PA14_68720, 4HBT domain-containing protein, Pseudomonas aeruginosa [A0A0H2ZJ20]

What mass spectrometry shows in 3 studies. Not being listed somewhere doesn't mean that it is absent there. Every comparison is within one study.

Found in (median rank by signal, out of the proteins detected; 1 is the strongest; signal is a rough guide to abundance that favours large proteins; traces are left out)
• cultured cells  #1600 of 3300 (2 studies, 1400 to 1700)

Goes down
• Pseudomonas aeruginosa UCBPP-PA14 cells in MOPS minimal medium | transition to carbon starvation (immediately after switch) vs 48 h nitrogen starvation | 2.1× (n=4)
• Pseudomonas aeruginosa PA14 liquid cultures | 10 h vs 1 h of growth | 2.5× (n=4)